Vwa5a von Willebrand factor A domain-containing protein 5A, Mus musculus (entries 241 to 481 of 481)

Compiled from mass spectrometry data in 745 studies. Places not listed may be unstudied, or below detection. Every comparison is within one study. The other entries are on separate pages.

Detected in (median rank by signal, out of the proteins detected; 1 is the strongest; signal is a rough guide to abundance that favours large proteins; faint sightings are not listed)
- hippocampus; no. 1800 of 4800 (33 studies, middle half 1500 to 2100)
- ventral tegmental area; no. 1500 of 3200 (1 study)
- neural stem cells; no. 1600 of 4000 (3 studies, 210 to 4900)
- forearm bone; no. 2100 of 6400 (1 study)
- EpH4 cells; no. 1100 of 1800 (1 study)
- Th2 cells; no. 2200 of 7200 (2 studies, 1300 to 3100)
- kidney tubules; no. 2100 of 6100 (2 studies, 2000 to 2100)
- pancreatic epithelial cells; no. 2000 of 5400 (1 study)
- retina; no. 1800 of 4500 (10 studies, middle half 1400 to 2400)
- cytotoxic T cells; no. 2200 of 6600 (5 studies, 1200 to 2400)
- B cells; no. 2200 of 6800 (2 studies, 1400 to 3100)
- inhibitory forebrain neurons; no. 1700 of 3800 (1 study)
- leukemia stem cells; no. 2100 of 6100 (2 studies, 1700 to 2600)
- midbrain; no. 2000 of 5100 (1 study)
- Hoxb8-FL cells; no. 1400 of 2600 (1 study)
- cerebrospinal fluid; no. 1200 of 1800 (1 study)
- bone marrow neutrophils; no. 1800 of 4000 (3 studies, 1300 to 1900)
- LM3 cells; no. 2200 of 5800 (1 study)
- AML12 cells; no. 1900 of 4100 (3 studies, 730 to 2100)
- Hoxb8-derived neutrophils; no. 1900 of 3900 (1 study)
- pelvis; no. 2400 of 6100 (1 study)
- gastruloids; no. 2200 of 5000 (1 study)
- kidney medullary cells; no. 2000 of 4200 (1 study)
- pluripotent stem cells; no. 2600 of 7000 (1 study)
- spleen B cells; no. 2400 of 5900 (2 studies, 1700 to 3000)
- posterior presomitic mesoderm; no. 2600 of 7400 (1 study)
- small cell lung cancer cells; no. 2400 of 5700 (1 study)
- cultured hippocampal neurons; no. 2100 of 4400 (1 study)
- anterior presomitic mesoderm; no. 2700 of 7500 (1 study)
- femur; no. 2500 of 6200 (1 study)
- striatum; no. 2400 of 5700 (7 studies, 1600 to 3300)
- activated B cells; no. 2800 of 7800 (2 studies, 2600 to 3100)
- E0771 cells; no. 2500 of 6000 (1 study)
- prefrontal cortex; no. 2400 of 5600 (4 studies, 1200 to 3300)
- calvaria; no. 2200 of 4600 (1 study)
- cancer-associated fibroblasts; no. 2500 of 5500 (1 study)
- naive CD4+ T cells; no. 2100 of 3800 (3 studies, 2000 to 2400)
- pre-B cells; no. 2000 of 3100 (1 study)
- Y1 cells; no. 2100 of 3400 (1 study)
- Pfa1 cells; no. 2300 of 4100 (1 study)
- hippocampal graft (Homo sapiens with Mus musculus); no. 3100 of 7600 (1 study)
- frontal cortex; no. 2700 of 5400 (2 studies, 2200 to 3100)
- olfactory bulb; no. 2200 of 3600 (3 studies, 1600 to 3300)
- somites; no. 3200 of 7500 (1 study)
- hematopoietic progenitor cells; no. 3100 of 6600 (1 study)
- cortical neurons; no. 3100 of 6200 (4 studies, 1800 to 3800)
- hippocampal CA pyramidal cell layer; no. 2400 of 3800 (1 study)
- KP-1 cells; no. 2400 of 3600 (1 study)
- neocortex; no. 2900 of 5100 (1 study)
- KPK cells; no. 2500 of 3700 (1 study)
- embryonic stem cells; no. 3000 of 5300 (16 studies, middle half 2700 to 3400)
- MEF cells; no. 3000 of 5100 (1 study)
- Hoxb8 progenitor cells; no. 2900 of 4800 (1 study)
- dentate gyrus granule cell layer; no. 2600 of 3700 (1 study)
- intestinal organoids; no. 3200 of 5300 (2 studies, 3000 to 3500)
- mIMCD-3 cells; no. 3200 of 5100 (2 studies, 2900 to 3600)
- lung adenocarcinoma cells; no. 3500 of 5500 (1 study)
- round spermatids; no. 3500 of 5200 (1 study)
- pancreatic cancer organoids; no. 3500 of 5100 (1 study)
- embryo; no. 3900 of 5700 (1 study)
- primary neurons; no. 5100 of 9200 (1 study)

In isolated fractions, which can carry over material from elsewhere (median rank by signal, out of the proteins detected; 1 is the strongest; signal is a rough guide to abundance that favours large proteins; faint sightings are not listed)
- mast cells, secretome; no. 27 of 340 (1 study)
- mast cell intracellular traps, secretome; no. 32 of 440 (1 study)
- gonadal white adipocytes, culture medium; no. 150 of 6900 (1 study)
- MH-S cells, extracellular vesicles; no. 200 of 4300 (1 study)
- brain endothelial cells, extracellular vesicles; no. 260 of 4900 (1 study)
- bone marrow, cytoplasm; no. 350 of 7300 (1 study)
- bone marrow-derived macrophages, phagosomes; no. 200 of 2100 (1 study)
- astrocytes, culture medium; no. 310 of 3400 (1 study)
- primary myoblasts, cytoplasm; no. 380 of 3800 (1 study)
- bone marrow, membranes; no. 660 of 8500 (1 study)
- lung, soluble fraction; no. 320 of 1900 (1 study)
- bone marrow-derived macrophages, extracellular vesicles; no. 240 of 830 (1 study)
- C2C12 cells, cytoplasm; no. 730 of 6900 (1 study)
- brain and spinal cord, myelin; no. 590 of 4400 (1 study)
- lung, insoluble fraction; no. 440 of 2000 (1 study)
- gastrocnemius muscle, soluble fraction; no. 680 of 4300 (1 study)
- brain microvessels, microvascular fragments; no. 1000 of 9100 (1 study)
- liver, post-nuclear supernatant; no. 680 of 3800 (1 study)
- RAW264.7 cells, phagosomes; no. 590 of 2800 (1 study)
- spinal cord, insoluble fraction; no. 710 of 3800 (1 study)
- heart, membranes; no. 810 of 4900 (1 study)
- lung, nuclear extract; no. 1000 of 7400 (1 study)
- liver, extracellular matrix; no. 630 of 2800 (1 study)
- iKras PDAC cells, RNA-bound proteins (OOPS interface); no. 620 of 2600 (1 study)
- 9091 pancreatic cancer cells, culture medium; no. 650 of 2700 (1 study)
- lung, integral membranes; no. 580 of 2200 (1 study)
- epiblast stem cells, chromatin; no. 810 of 4000 (1 study)
- J774 macrophages, light membranes; no. 720 of 3100 (1 study)
- liver, cytoplasm; no. 1100 of 6600 (1 study)
- dental epithelium, nucleus; no. 590 of 2000 (1 study)
- heart left ventricle, soluble fraction; no. 830 of 3800 (1 study)
- iKras PDAC cells, OOPS organic phase; no. 730 of 2800 (1 study)
- bone marrow neutrophils, neutrophil extracellular traps; no. 950 of 4600 (1 study)
- skeletal muscle, soluble fraction; no. 780 of 3100 (1 study)
- primary hepatocytes, culture medium; no. 770 of 2900 (1 study)
- mesothelial cells, cytosol; no. 1000 of 4200 (1 study)
- lung, extracellular vesicles; no. 1000 of 3600 (1 study)
- brown adipose tissue, mitochondria; no. 1200 of 4300 (1 study)
- cerebral cortex, synaptoneurosomes; no. 2000 of 8600 (1 study)

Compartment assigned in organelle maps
- cytosol; RAW264.7 cells
- endoplasmic reticulum; cortical neurons, primary neurons

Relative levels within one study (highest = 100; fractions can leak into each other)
- intestinal smooth muscle 100, intestinal villus 49, intestinal crypt (Paneth cell-enriched) 36
- lung 100, spleen 71, thymus 33, kidney 6
- tendon 100, muscle-tendon junction 53, skeletal muscle 34
- microglia 100, cultured microglia 72, BV-2 cells 34
- subcutaneous white adipose tissue 100, lung 95, gonadal adipose tissue 78, spleen 70, down to small intestine 26
- sciatic nerve 100, dorsal root ganglion 60, dorsal spinal cord 29, paw skin 26
- fractions of 4T1 cells: large extracellular vesicles 100, 2800 g pellet 88, small extracellular vesicles 37, motile vesicles 28, down to blebbisomes 16

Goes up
- secreted proteins in concentrated culture supernatant of mouse 9091 pancreatic cancer cells | trametinib plus nintedanib (3 days) vs untreated | 2.7-fold (n=3)
- secreted proteins in concentrated culture supernatant of mouse 9091 pancreatic cancer cells | trametinib plus nintedanib (7 days) vs untreated | 2.4-fold (n=3)
- aorta segments of adult male Apoe-/- mice | angiotensin II infusion vs saline | 1.8-fold (n=48)
- aorta of Ldlr-deficient mice | high-fat diet vs regular chow diet, 3 months | 1.5-fold (n=4)
- aorta of Ldlr-deficient mice | high-fat diet vs regular chow diet, 6 months | 1.6-fold (n=4)
- B cells purified from lymph nodes of adult C57BL/6 mice | anti-CD40 + IL-4 (40 h) vs naive | 2-fold (n=3)
- mouse Ba/F3 cells expressing FLT3-ITD with the insertion in the juxtamembrane domain | quizartinib (24 h) vs untreated | 1.8-fold (n=4)
- mouse Ba/F3 cells expressing FLT3-ITD with the insertion in the tyrosine kinase domain | quizartinib (24 h) vs untreated | 1.8-fold (n=4)
- single pre-implantation mouse embryos | mTOR inhibitor (2 days) vs normal E4.5 | 2.4-fold (n=5)
- single pre-implantation mouse embryos | mTOR inhibitor (5 days) vs normal E4.5 | 3.3-fold (n=4)
- sorted CD45-intermediate B220-intermediate IgM-negative pro- and pre-B cell precursors from bone marrow of mice | leukemia with heterozygous mutant IL7R vs control pro/pre-B cells | 1.6-fold (n=3)
- sorted CD45-intermediate B220-intermediate IgM-negative pro- and pre-B cell precursors from bone marrow of mice | leukemia with homozygous mutant IL7R vs control pro/pre-B cells | 1.8-fold (n=3)
- brain of mice | aged vs postnatal day 25 | 2.6-fold (n=3)
- C2C12 mouse myoblast cells | Zbed6 knockout vs wild type | 1.6-fold
- cultured Kras-driven mouse cancer cells (PMXS vector control line) | 24 h starvation vs untreated | 1.5-fold (n=3)
- cultured Kras-driven mouse cancer cells (PMXS vector control line) | interferon gamma vs untreated | 1.3-fold (n=3)
- isolated colonic epithelial cells of mice | Citrobacter rodentium infection (14 days) vs uninfected, in epithelial Dhps-deleted mice | 2.7-fold (n=3)
- EpCAM+ colonic epithelial cells sorted from distal colon of C57BL/6 mice | C. rodentium-attached vs non-attached cells, wild-type infection at 6 dpi | 1.4-fold (n=3)
- corpus callosum of mice | lysolecithin lesion at 7 dpi vs no injection | 1.5-fold (n=4)
- corpus callosum of mice | lysolecithin lesion at 14 dpi vs no injection | 2-fold (n=5)
- in vitro activated cytotoxic T lymphocytes from mouse, maintained in IL-2 | Usp30 knockout vs wild type, both restimulated with anti-CD3 for 4.5 h | 1.6-fold (n=4)
- distal colon of mice | treated vs untreated | 1.5-fold (n=8)
- mouse E14Tg2a embryonic stem cells | serum/LIF steady state vs 2iL ground state | 1.7-fold (n=3)
- female 1.8 XX mouse embryonic stem cells | XO vs XX wild type | 3.6-fold (n=6)
- mouse E14 embryonic stem cells | mTOR inhibitor (24 h) vs untreated | 1.8-fold (n=3)
- mouse E14 embryonic stem cells | mTOR inhibitor (48 h) vs untreated | 2.1-fold (n=3)
- mouse CCE embryonic stem cells | Lsd1 knockout vs wild type | 2.3-fold (n=4)
- epididymal visceral white adipose tissue of mice | 4 weeks high-fat diet then 4 weeks chow vs 8 weeks regular chow | 1.5-fold (n=5)
- mouse EPP2 pancreatic cancer cells with doxycycline-induced Cas9 | Elp3 knockout vs control, both DMSO | 1.8-fold (n=5)
- mouse EPP2 pancreatic cancer cells with doxycycline-induced Cas9 | Ctu1 knockout vs control, both with 50 nM rapamycin | 2.3-fold (n=5)
- mouse EPP2 pancreatic cancer cells with doxycycline-induced Cas9 | Elp3 knockout vs control, both with 50 nM rapamycin | 2.5-fold (n=5)
- mouse EPP2 pancreatic cancer cells with doxycycline-induced Cas9 | 50 nM rapamycin (40 h) vs DMSO in Ctu1 knockout cells | 2.8-fold (n=5)
- mouse EPP2 pancreatic cancer cells with doxycycline-induced Cas9 | 50 nM rapamycin (40 h) vs DMSO in Elp3 knockout cells | 2.6-fold (n=5)
- neutrophils differentiated from mouse Hoxb8 cells for 4 days vs mouse Hoxb8 cell-derived progenitors, before differentiation | day 4 neutrophils vs day 0 progenitors, control cells | 2.2-fold (n=3)
- immortalized adult-derived mouse microglial (IMG) cells | interleukin-4 (24 h) vs untreated, in Kdm5b knockout cells | 1.7-fold (n=3)
- mini-gut organoids grown from mouse Lgr5+ intestinal stem cells in Matrigel | differentiated enterocyte-like state (Wnt inhibition with IWP-2) vs crypt-like state (Wnt stimulation with CHIR99021) | 2.3-fold (n=3)
- mini-gut organoids grown in Matrigel from mouse Lgr5+ intestinal stem cells | differentiated (Wnt inhibition, IWP-2) vs crypt-like (Wnt stimulation, CHIR99021) | 2.5-fold (n=3)
- kidney of adult mice | unilateral ureteral obstruction vs sham operation | 5.6-fold (n=5)
- mouse kidney medullary (KM) cells | ethanol vs untreated, in wild-type cells | 2.3-fold (n=3)
- mouse kidney medullary (KM) cells | ethanol vs untreated, in Bbs4 knockout cells | 1.9-fold (n=3)
- Slc33a1 knockout KPK mouse lung cancer cells | Slc33a1 knockout with empty vector vs Slc33a1 cDNA add-back | 1.7-fold (n=3)
- whole lenses of postnatal day 1 C57BL/6J mice vs whole lenses of embryonic day 15.5 C57BL/6J mice | postnatal day 1 vs embryonic day 15.5, wild type | 1.7-fold (n=3)
- leukemia stem cell-enriched GFP+Kit+ bone marrow cells from mice transplanted with LSK cells transduced with an oncogene | AML1-ETO-driven vs MLL-AF9-driven leukemia | 2.2-fold (n=4)
- livers of 5-week-old HyD-LIR flox/flox mice | hepatocyte-specific HyD-LIR-Venus expression (Alb-Cre) vs HyD-LIR flox/flox control without Cre | 1.5-fold
- liver of mice | HPRT1 DsiRNA lipid nanoparticles vs no lipid nanoparticles, wild type | 1.5-fold (n=3)
- livers of adult female mice after 24 h fasting | hepatocyte Tsc1 knockout with RagA GTP vs wild type | 1.4-fold (n=4)
- liver of mice | advanced NASH (fibrotic) vs normal | 1.7-fold (n=8)
- liver of Ldlr-deficient mice | high-fat diet vs regular chow diet, 3 months | 1.8-fold (n=6)
- cytoplasmic fraction of livers from 3-month-old C57BL/6 mice | hepatocyte-specific Atg7 knockout vs control | 1.7-fold
- liver of adult male CD2F1 mice | C26 tumour-bearing cachexia vs PBS control, both vehicle-treated | 1.6-fold (n=4)
- mouse mammary tumour cells with a conditional p38a (Mapk14) allele, SILAC-labelled cultures | p38a deletion (4-hydroxytamoxifen) vs ethanol vehicle | 1.8-fold (n=7)
- cultured primary mouse mast cells | IL-4 and IL-33 vs untreated | 1.5-fold (n=4)
- cultured primary mouse mast cells | IgE, IL-4 and IL-33 vs untreated | 2.1-fold (n=4)
- matrix vesicles isolated from extracellular matrix of MC3T3-E1 mouse osteoblast cultures | day 21 vs day 7 of osteogenic differentiation | 1.4-fold (n=3)
- mouse MH22a hepatoma cells | tirapazamine-resistant subline (kept in 5 µM tirapazamine) vs parental line | 1.3-fold (n=3)
- phagosomes isolated from RAW264.7 mouse macrophages | IFN-γ activation vs resting | 1.8-fold (n=3)
- neural retina of mice | AdipoR1 knockout vs wild type | 6.7-fold (n=6)
- retinas of adult C57BL/6J mice | Rho P23H/WT retinitis pigmentosa model vs wild type | 1.9-fold (n=8)
- retina of dark-reared C57BL/6J mice at about postnatal day 37 | rd10 retinal degeneration vs wild type, both dark-reared | 1.8-fold (n=4)
- retinas of young adult C57BL/6J mice raised in the dark until P28 then in cyclic light | rd10 retinal degeneration vs wild type | quantified only in rd10 (n=6)
- right ventricle of mice | Pkp2 conditional knockout vs control | 1.4-fold (n=5)
- spleen of C57BL/6J mice | 4 weeks vs 1 week of age | 1.6-fold (n=10)
- testis of 11-month-old male mice | human aromatase overexpression (AROM+) vs wild type | 3.8-fold (n=3)
- testes of adult mice | Mov10l1 conditional knockout vs littermate control | 2.1-fold (n=5)
- testis of six-week-old male C57 mice | NHWD870 (4 mg/kg, 3 weeks) vs untreated | 1.4-fold (n=3)

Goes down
- conditioned medium of lethally irradiated mouse 3T3-J2 fibroblast feeder cells | low-quality vs standard-quality feeder layer, medium at 6 h | 17-fold (n=3)
- conditioned medium of lethally irradiated mouse 3T3-J2 fibroblast feeder cells | low-quality vs standard-quality feeder layer, medium at 16 h | 4.2-fold (n=3)
- primary B cells from mouse lymph nodes | activated vs naive | 2.9-fold (n=3)
- CD19+ B cells sorted from lymph nodes of adult C57BL/6 mice | LPS and IL-4 (24 h) vs naive | 1.8-fold (n=3)
- single pre-implantation mouse embryos | L-carnitine vs none, both under mTOR inhibitor for 2 days | 2.3-fold (n=5)
- single pre-implantation mouse embryos | FOXO inhibitor vs none, both under mTOR inhibitor for 2 days | 2.7-fold (n=5)
- conditioned medium (secretome) of cultured wild-type mouse bone marrow-derived macrophages | M1 polarisation vs M0, wild-type macrophages | 1.9-fold (n=4)
- mouse C3H10T1/2 cells | Acly shRNA knockdown vs control | 1.7-fold (n=3)
- primary CD4+ T cells from mice transduced with an empty vector | CD3/CD28 activation for 24 h vs non-stimulated, empty vector | 1.9-fold (n=4)
- primary CD4+ T cells from mice transduced with an empty vector | CD3/CD28 activation for 48 h vs non-stimulated, empty vector | 2.8-fold (n=4)
- CD8+ T cells from wild-type mice | CD3/CD28 stimulation for 48 h vs not stimulated, Foxk1 knockout | 2.2-fold (n=4)
- EpCAM+ colonic epithelial cells sorted from distal colon of C57BL/6 mice | CRM12 C. rodentium-attached cells (6 dpi) vs uninfected | 1.4-fold (n=3)
- cultured mouse cells with mutant ZNG1 vs cultured mouse cells with wild-type ZNG1 | ZNG1 mutant vs wild type, both with Beng50 | 1.9-fold (n=4)
- mouse embryonic fibroblasts and early iPSC colonies during reprogramming with Yamanaka factors | CYLD-deficient vs wild-type, day 4 of reprogramming | 2.4-fold (n=3)
- mouse embryonic stem cells (E14TG2a) differentiated towards epiblast-like cells | 48 h of epiblast-like cell induction vs untreated | 2.2-fold (n=4)
- mouse E14Tg2a embryonic stem cells | 2iL to serum/LIF for 1 day vs 2iL | 2.3-fold (n=3)
- mouse E14Tg2a embryonic stem cells | 2iL to serum/LIF for 3 days vs 2iL | 1.5-fold (n=3)
- mouse CCE embryonic stem cells | wild-type LSD1 rescue vs Lsd1 knockout | 1.5-fold (n=4)
- mouse CCE embryonic stem cells | catalytic-mutant LSD1 (A540E/K662A) rescue vs Lsd1 knockout | 1.7-fold (n=4)
- mouse embryonic stem cell-derived gastruloids | 48 h vs 0 h | 1.9-fold (n=3)
- mouse embryonic stem cell-derived gastruloids | 72 h vs 0 h | 1.6-fold (n=3)
- mouse embryonic stem cell-derived gastruloids | 96 h vs 0 h | 1.8-fold (n=3)
- mouse embryonic stem cell-derived gastruloids | 120 h vs 0 h | 2.4-fold (n=3)
- conditioned medium (secretome) of cultured wild-type mouse hepatocytes | TGFB1 vs untreated, in wild-type hepatocytes | 1.7-fold (n=4)
- RNA-crosslinked protein interface fraction (OOPS) of mouse iKras pancreatic ductal adenocarcinoma cells | Kras G12D induction (doxycycline 24 h) vs uninduced | 1.5-fold (n=6)
- immortalized adult-derived mouse microglial (IMG) cells | Kdm5b knockout pool vs wild type, both untreated | 1.6-fold (n=3)
- immortalized adult-derived mouse microglial (IMG) cells | Kdm5b knockout pool vs wild type, both with LPS for 24 h | 1.5-fold (n=3)
- immortalized mouse macrophages (wild type) | LPS (6 h) vs untreated | 1.5-fold (n=3)
- immortalized mouse macrophages (wild type) | LPS (24 h) vs untreated | 1.8-fold (n=3)
- immortalized mouse macrophages with CRISPR MARCKS knockout | LPS (24 h) vs untreated, in MARCKS knockout cells | 1.9-fold (n=3)
- mouse MBEC4 brain microvascular endothelial cells | low arginine vs normal arginine medium, both with DMSO | 2-fold (n=3)
- mouse MBEC4 brain microvascular endothelial cells | low arginine vs normal arginine medium, both with GCN2iB | 1.9-fold (n=3)
- mouse embryonic fibroblast (MEF) cells | osmotic stress (sucrose 450 mosm/L, 24 h) vs control medium, both Bpgm knockdown | 1.9-fold (n=5)
- purified monocytic myeloid-derived suppressor cells differentiated ex vivo from bone marrow of C57BL/6 mice vs ex vivo differentiated bone marrow-derived myeloid cells of C57BL/6 mice cultured in B16F0-MCSF conditioned medium | monocytic MDSC vs TAM | 3.3-fold (n=3)
- neural stem cells differentiated in culture from mouse E14 embryonic stem cells | Mettl9 knockout vs wild type | 1.9-fold (n=3)
- mouse NIH-3T3 fibroblasts | valinomycin vs vehicle | 1.6-fold (n=3)
- in vitro differentiated Th17 T cells from mouse | Stat3 S727 mutant vs wild type | 7.7-fold (n=4)

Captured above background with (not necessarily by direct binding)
- streptavidin pull-downs of biotinylated proteins from cortex of adult mice with astrocyte-specific AAV expression | astrocyte TurboID pull-down vs tdTomato control pull-down, both PBS-injected | 3.5-fold (n=3)
- streptavidin pull-downs of biotinylated proteins from cortex of adult mice with astrocyte-specific AAV expression | astrocyte TurboID pull-down vs tdTomato control pull-down, both LPS-injected | 4.4-fold (n=3)
- streptavidin pull-downs from medial forebrain bundle of adult mice with APEX2 expressed in dopaminergic neurons | APEX2 labeling vs APEX2-negative control | quantified only in MFB APEX2 (n=4)
- streptavidin pull-downs of TurboID-biotinylated proteins from mouse N2a neuroblastoma cells stably expressing TurboID, labelled with 50 µM biotin for 30 min | BIN1 isoform 1-TurboID vs cytosolic TurboID proximity labeling | 2.3-fold (n=3)
- streptavidin pull-downs from plantar paw skin of adult mice fed biotin water | Advillin-Cre TurboID vs Cre-negative control, both given biotin water | 4.9-fold (n=9)
- nucleic acid affinity pull-downs from lysates of mouse RAW 264.7 macrophages | RNA:ISD hybrid vs single-stranded ISD DNA | 4.4-fold (n=4)
- streptavidin pull-downs of APEX2-biotinylated proteins from the striatum of adult mice with Anxa1-Cre-targeted dopamine axons | Anxa1-Cre APEX2 pull-down vs Cre-negative control, Lrrk2 G2019S vehicle | 11-fold (n=3)
- immunoprecipitates from nuclear extracts of mouse testis | anti-PRDM9 antibody IP vs rabbit serum mock IP | quantified only in anti-PRDM9 IP (n=3)

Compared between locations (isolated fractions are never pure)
- extracellular vesicles from mouse 4T1 breast cancer cells | MoVes vs large EVs | 4.1-fold lower (n=3)
- Mus musculus | isolated brain endothelial cells vs full brain tissue | 2.8-fold higher (n=4)
- Mus musculus | GFP-positive interneurons vs GFP-negative cells, both from sham mice | 9-fold lower (n=6)
- Mus musculus | GFP-positive interneurons vs GFP-negative cells, both sham | 6.1-fold lower (n=6)
- Mus musculus | dorsal spinal cord vs dorsal root ganglia | 2.1-fold lower (n=6)
- FACS-sorted cells from mouse embryonic stem cell-derived gastruloids | GFP-positive vs reporter-negative cells | 1.7-fold higher (n=3)
- FACS-sorted cells from mouse embryonic stem cell-derived gastruloids | RFP-positive vs reporter-negative cells | 2.3-fold higher (n=3)
- Mus musculus | hippocampus vs cerebral cortex | 1.5-fold higher (n=16)
- laser-capture microdissected regions of mouse small intestine | crypt region (Paneth cell-enriched) vs smooth muscle | 2.7-fold lower (n=3)
- Mus musculus | kidney vs brain | 1.7-fold higher (n=2)
- Mus musculus | kidney vs brain | 1.4-fold higher (n=2)
- heart tissue of mice | left atrium vs left ventricle | 1.6-fold higher (n=3)
- Mus musculus | liver vs brain | 1.5-fold higher (n=2)
- Mus musculus | lung vs kidney | 15-fold higher (n=3)
- Mus musculus nuclear extract | lung vs liver, ZT7 | 3.6-fold higher (n=3)
- Mus musculus | sorted mast cells vs total peritoneal exudate cells | 20-fold higher (n=6)
- Mus musculus | preCFU-E vs preMegE, both wild type | 1.5-fold lower (n=3)
- Mus musculus | epithelial cell-enriched fraction vs whole jejunum tissue | 2-fold lower (n=9)
- Mus musculus T-cell blasts | exosomes vs parental cell lysate | 6.4-fold lower (n=3)
- soleus muscle of mice, dissected into parts | tendon vs central muscle | 2.8-fold higher (n=4)
- Mus musculus | thymus vs spleen | 2.5-fold lower (n=3)